Title: Formin homology 2 domain containing 1 (FHOD1) in Chlorocebus sabaeus

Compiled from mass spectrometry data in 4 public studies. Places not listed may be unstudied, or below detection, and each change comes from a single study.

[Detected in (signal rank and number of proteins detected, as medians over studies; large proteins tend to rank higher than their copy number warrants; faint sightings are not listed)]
Vero E6 cells [#2200 of 5100 (2 studies, 1200 to 3200)]
Vero E6 cells (Chlorocebus sabaeus with Severe acute respiratory syndrome coronavirus 2) [#2600 of 4400 (3 studies, 1900 to 3300)]
COS-7 cells [#4600 of 7900 (1 study)]